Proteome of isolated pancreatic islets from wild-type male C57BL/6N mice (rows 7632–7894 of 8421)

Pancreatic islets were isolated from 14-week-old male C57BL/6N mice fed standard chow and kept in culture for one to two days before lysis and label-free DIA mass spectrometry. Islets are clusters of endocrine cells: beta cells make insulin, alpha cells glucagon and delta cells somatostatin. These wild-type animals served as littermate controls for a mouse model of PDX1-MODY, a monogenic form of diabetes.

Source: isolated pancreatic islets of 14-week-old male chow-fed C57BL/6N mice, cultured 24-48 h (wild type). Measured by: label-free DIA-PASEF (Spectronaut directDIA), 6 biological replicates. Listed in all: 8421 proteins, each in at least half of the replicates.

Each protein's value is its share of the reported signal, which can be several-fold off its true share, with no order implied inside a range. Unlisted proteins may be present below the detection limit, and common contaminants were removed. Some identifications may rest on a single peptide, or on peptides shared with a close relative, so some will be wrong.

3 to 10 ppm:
Aass – Alpha-aminoadipic semialdehyde synthase, mitochondrial
Actr5 – Actin-related protein 5
Adcy9 – Adenylate cyclase type 9
Adnp2 – Activity-dependent neuroprotector homeobox protein 2
Aggf1 – Angiogenic factor with G patch and FHA domains 1
Alpl – Alkaline phosphatase, tissue-nonspecific isozyme
Alyref2 – Aly/REF export factor 2
Ampd3 – AMP deaminase 3
Ankrd11 – Ankyrin repeat domain-containing protein 11
Ankrd13d – Ankyrin repeat domain-containing protein 13D
Ankrd26 – Ankyrin repeat domain-containing protein 26
Ankrd39 – Ankyrin repeat domain-containing protein 39
Ankrd40 – Ankyrin repeat domain-containing protein 40
Ap5m1 – AP-5 complex subunit mu-1
Arap3 – Arf-GAP with Rho-GAP domain, ANK repeat and PH domain-containing protein 3
Arl13b – ADP-ribosylation factor-like protein 13B
Asb1 – Ankyrin repeat and SOCS box protein 1
Asb13 – Ankyrin repeat and SOCS box protein 13
Asb3 – Ankyrin repeat and SOCS box protein 3
Atf7 – Cyclic AMP-dependent transcription factor ATF-7
Atp13a3 – Polyamine-transporting ATPase 13A3
Bad – Bcl2-associated agonist of cell death
Bfar – Bifunctional apoptosis regulator
Bmi1 – Polycomb complex protein BMI-1
Bri3 – Membrane protein BRI3
Brpf3 – Bromodomain and PHD finger-containing protein 3
Btbd9 – BTB/POZ domain-containing protein 9
Btd – Biotinidase
Bud23 – 18S rRNA (guanine-N(7))-methyltransferase
C1qa – Complement C1q subcomponent subunit A
C1qc – Complement C1q subcomponent subunit C
Ca1 – Carbonic anhydrase 1
Cacna1d – Voltage-dependent L-type calcium channel subunit alpha-1D
Cap2 – Adenylyl cyclase-associated protein 2
Carmil3 – Capping protein, Arp2/3 and myosin-I linker protein 3
Casc3 – Protein CASC3
Casp7 – Caspase-7
Cbx4 – E3 SUMO-protein ligase CBX4
Ccdc50 – Coiled-coil domain-containing protein 50
Ccdc66 – Coiled-coil domain-containing protein 66
Cdadc1 – Cytidine and dCMP deaminase domain-containing protein 1
Cend1 – Cell cycle exit and neuronal differentiation protein 1
Cep120 – Centrosomal protein of 120 kDa
Chchd4 – Mitochondrial intermembrane space import and assembly protein 40
Chrdl1 – Chordin-like protein 1
Cinp – Cyclin-dependent kinase 2-interacting protein
Clcn6 – H(+)/Cl(-) exchange transporter 6
Clk1 – Dual specificity protein kinase CLK1
Cps1 – Carbamoyl-phosphate synthase [ammonia], mitochondrial
Cptp – Ceramide-1-phosphate transfer protein
Crppa – D-ribitol-5-phosphate cytidylyltransferase
Cth – Cystathionine gamma-lyase
Ctnnal1 – Alpha-catulin
Cygb – Cytoglobin
Cyp7b1 – Cytochrome P450 7B1
Ddah1 – N(G),N(G)-dimethylarginine dimethylaminohydrolase 1
Ddx54 – ATP-dependent RNA helicase DDX54
Dhrs13 – Dehydrogenase/reductase SDR family member 13
Dnaaf9 – Dynein axonemal assembly factor 9
Dnajc15 – DnaJ homolog subfamily C member 15
Dpp6 – A-type potassium channel modulatory protein DPP6
Drosha – Ribonuclease 3
Dse – Dermatan-sulfate epimerase
Dusp19 – Dual specificity protein phosphatase 19
Dyrk1a – Dual specificity tyrosine-phosphorylation-regulated kinase 1A
Edrf1 – Erythroid differentiation-related factor 1
Ell – RNA polymerase II elongation factor ELL
Elmo2 – Engulfment and cell motility protein 2
Ercc3 – General transcription and DNA repair factor IIH helicase/translocase subunit XPB
Ercc6 – DNA excision repair protein ERCC-6
Ezh1 – Histone-lysine N-methyltransferase EZH1
Fam13b – Protein FAM13B
Fam219a – Protein FAM219A
Fanci – Fanconi anemia group I protein homolog
Fbxl17 – F-box/LRR-repeat protein 17
Fbxl3 – F-box/LRR-repeat protein 3
Fhod1 – FH1/FH2 domain-containing protein 1
Fkbp10 – Peptidyl-prolyl cis-trans isomerase FKBP10
Flnc – Filamin-C
Foxn3 – Forkhead box protein N3
Ggnbp2 – Gametogenetin-binding protein 2
Gon7 – EKC/KEOPS complex subunit GON7
Gpam – Glycerol-3-phosphate acyltransferase 1, mitochondrial
Gpbp1 – Vasculin
Gria2 – Glutamate receptor 2
Gskip – GSK3B-interacting protein
Gucy1a1 – Guanylate cyclase soluble subunit alpha-1
H2-Q10 – H-2 class I histocompatibility antigen, Q10 alpha chain
Heg1 – Protein HEG homolog 1
Helb – DNA helicase B
Herpud1 – Homocysteine-responsive endoplasmic reticulum-resident ubiquitin-like domain member 1 protein
Hnf1b – Hepatocyte nuclear factor 1-beta
Hopx – Homeodomain-only protein
Idnk – Probable gluconokinase
Ifi211/Ifi205a – Interferon-activable protein 211
Ifitm3 – Interferon-induced transmembrane protein 3
Il4i1 – L-amino-acid oxidase
Il6ra – Interleukin-6 receptor subunit alpha
Ints15 – Integrator complex subunit 15
Jade1 – Protein Jade-1
Kansl3 – KAT8 regulatory NSL complex subunit 3
Kctd15 – BTB/POZ domain-containing protein KCTD15
Kics2 – KICSTOR subunit 2
Klhl26 – Kelch-like protein 26
Klhl8 – Kelch-like protein 8
Lcorl – Ligand-dependent nuclear receptor corepressor-like protein
Lcp2 – Lymphocyte cytosolic protein 2
Leng9 – Leukocyte receptor cluster member 9
Lhfpl4 – LHFPL tetraspan subfamily member 4 protein
Lin54 – Protein lin-54 homolog
Lnx1 – E3 ubiquitin-protein ligase LNX
Lnx2 – Ligand of Numb protein X 2
Lrif1 – Ligand-dependent nuclear receptor-interacting factor 1
Lrig2 – Leucine-rich repeats and immunoglobulin-like domains protein 2
Lrp6 – Low-density lipoprotein receptor-related protein 6
Lrrc14 – Leucine-rich repeat-containing protein 14
Macir – Macrophage immunometabolism regulator
Magi2 – Membrane-associated guanylate kinase, WW and PDZ domain-containing protein 2
Map3k3 – Mitogen-activated protein kinase kinase kinase 3
Map4k4 – Mitogen-activated protein kinase kinase kinase kinase 4
Marf1 – Meiosis regulator and mRNA stability factor 1
Misp – Mitotic interactor and substrate of PLK1
Mitd1 – MIT domain-containing protein 1
Msh3 – DNA mismatch repair protein Msh3
Mxra7 – Matrix-remodeling-associated protein 7
Myl6b – Myosin light chain 6B
Myo19 – Unconventional myosin-XIX
Myo1a – Unconventional myosin-Ia
N4bp2l1 – NEDD4-binding protein 2-like 1
Nab1 – NGFI-A-binding protein 1
Napb – Beta-soluble NSF attachment protein
Ndor1 – NADPH-dependent diflavin oxidoreductase 1
Nefm – Neurofilament medium polypeptide
Nfya – Nuclear transcription factor Y subunit alpha
Nlk – Serine/threonine-protein kinase NLK
Nlrp4c – NACHT, LRR and PYD domains-containing protein 4C
Nom1 – Nucleolar MIF4G domain-containing protein 1
Nphp4 – Nephrocystin-4
Nsd2 – Histone-lysine N-methyltransferase NSD2
Nudt22 – Uridine diphosphate glucose pyrophosphatase NUDT22
Ofd1 – Centriole and centriolar satellite protein OFD1
Orc3 – Origin recognition complex subunit 3
P01756 – Ig heavy chain V region MOPC 104E
Papolg – Poly(A) polymerase gamma
Pard3b – Partitioning defective 3 homolog B
Paxx – Protein PAXX
Pcgf2 – Polycomb group RING finger protein 2
Pcgf6 – Polycomb group RING finger protein 6
Per1 – Period circadian protein homolog 1
Pet100 – Protein PET100 homolog, mitochondrial
Pgcka1 – PDCD10 and GCKIII kinases-associated protein 1
Phf20l1 – PHD finger protein 20-like protein 1
Phlpp2 – PH domain leucine-rich repeat-containing protein phosphatase 2
Pias1 – E3 SUMO-protein ligase PIAS1
Pias4 – E3 SUMO-protein ligase PIAS4
Pigq – Phosphatidylinositol N-acetylglucosaminyltransferase subunit Q
Pip5k1a – Phosphatidylinositol 4-phosphate 5-kinase type-1 alpha
Plekhm3 – Pleckstrin homology domain-containing family M member 3
Pnck – Calcium/calmodulin-dependent protein kinase type 1B
Polk – DNA polymerase kappa
Polr3h – DNA-directed RNA polymerase III subunit RPC8
Pphln1 – Periphilin-1
Ppp1r13l – RelA-associated inhibitor
Ppp1r3f – Protein phosphatase 1 regulatory subunit 3F
Prim2 – DNA primase large subunit
Prr14 – Proline-rich protein 14
Psd – PH and SEC7 domain-containing protein 1
Pstpip2 – Proline-serine-threonine phosphatase-interacting protein 2
Ptpn4 – Tyrosine-protein phosphatase non-receptor type 4
Ptprc – Receptor-type tyrosine-protein phosphatase C
Ptprd – Receptor-type tyrosine-protein phosphatase delta
Ptprt – Receptor-type tyrosine-protein phosphatase T
Ptprz1 – Receptor-type tyrosine-protein phosphatase zeta
Pyurf – Protein preY, mitochondrial
Q8R3Y5 – Uncharacterized protein C19orf47 homolog
Q9CWB7 – Glutaredoxin-like protein C5orf63 homolog
Q9CWU4 – UPF0690 protein C1orf52 homolog
Rab11fip5 – Rab11 family-interacting protein 5
Rab13 – Ras-related protein Rab-13
Rabgap1l – Rab GTPase-activating protein 1-like
Rabl2 – Rab-like protein 2A
Rad17 – Cell cycle checkpoint protein RAD17
Rai2 – Retinoic acid-induced protein 2
Rassf2 – Ras association domain-containing protein 2
Rassf7 – Ras association domain-containing protein 7
Rb1cc1 – RB1-inducible coiled-coil protein 1
Rcan2 – Calcipressin-2
Repin1 – DNA-binding protein REPIN1
Retreg1 – Reticulophagy regulator 1
Rgl2 – Ral guanine nucleotide dissociation stimulator-like 2
Rlim – E3 ubiquitin-protein ligase RLIM
Rnft2 – RING finger and transmembrane domain-containing protein 2
Rpl37 – Large ribosomal subunit protein eL37
Rpusd4 – Pseudouridylate synthase RPUSD4, mitochondrial
Rxrb – Retinoic acid receptor RXR-beta
S100a4 – Protein S100-A4
Samd9l – Sterile alpha motif domain-containing protein 9-like
Scn9a – Sodium channel protein type 9 subunit alpha
Selp – P-selectin
Sema3c – Semaphorin-3C
Sema3e – Semaphorin-3E
Serpina3m – Serine protease inhibitor A3M
Setd6 – N-lysine methyltransferase SETD6
Sh3yl1 – SH3 domain-containing YSC84-like protein 1
Sipa1l2 – Signal-induced proliferation-associated 1-like protein 2
Skil – Ski-like protein
Slc12a6 – Solute carrier family 12 member 6
Slc16a12 – Monocarboxylate transporter 12
Slc26a11 – Sodium-independent sulfate anion transporter
Slc29a3 – Equilibrative nucleoside transporter 3
Slc29a4 – Equilibrative nucleoside transporter 4
Slc40a1 – Ferroportin
Smc6 – Structural maintenance of chromosomes protein 6
Smim29 – Small integral membrane protein 29
Snta1 – Alpha-1-syntrophin
Sorbs3 – Vinexin
Spats2 – Spermatogenesis-associated serine-rich protein 2
Specc1 – Cytospin-B
Spire2 – Protein spire homolog 2
Spon1 – Spondin-1
Spry4 – Protein sprouty homolog 4
Spty2d1 – Protein SPT2 homolog
Srgap1 – SLIT-ROBO Rho GTPase-activating protein 1
Stard4 – StAR-related lipid transfer protein 4
Ston2 – Stonin-2
Stxbp4 – Syntaxin-binding protein 4
Tceal5 – Transcription elongation factor A protein-like 5
Tcf12 – Transcription factor 12
Tesc – Calcineurin B homologous protein 3
Tfeb – Transcription factor EB
Tfpt – TCF3 fusion partner homolog
Tmc4 – Voltage-gated chloride channel TMC4
Tmem131 – Transmembrane protein 131
Tmem248 – Transmembrane protein 248
Tmem38a – Trimeric intracellular cation channel type A
Tmem62 – Transmembrane protein 62
Tnrc18 – Trinucleotide repeat-containing gene 18 protein
Trpc4ap – Short transient receptor potential channel 4-associated protein
Tspan33 – Tetraspanin-33
Tspyl5 – Testis-specific Y-encoded-like protein 5
Ttc17 – Tetratricopeptide repeat protein 17
Tubgcp6 – Gamma-tubulin complex component 6
Tut1 – Speckle targeted PIP5K1A-regulated poly(A) polymerase
Txnrd3 – Thioredoxin reductase 3
Unc79 – Protein unc-79 homolog
Usp37 – Ubiquitin carboxyl-terminal hydrolase 37
Usp46 – Ubiquitin carboxyl-terminal hydrolase 46
Vasn – Vasorin
Vav2 – Guanine nucleotide exchange factor VAV2
Wdhd1 – WD repeat and HMG-box DNA-binding protein 1
Wdr20 – WD repeat-containing protein 20
Xdh – Xanthine dehydrogenase/oxidase
Xpr1 – Solute carrier family 53 member 1
Xylt2 – Xylosyltransferase 2
Zbed3 – Zinc finger BED domain-containing protein 3
Zdhhc12 – Palmitoyltransferase ZDHHC12
Zfyve26 – Zinc finger FYVE domain-containing protein 26
Znf280c – Zinc finger protein 280C
Znf524 – Zinc finger protein 524
Znf654 – Zinc finger protein 654
Znf76 – Zinc finger protein 76
Znf771 – Zinc finger protein 771
Znhit2 – Zinc finger HIT domain-containing protein 2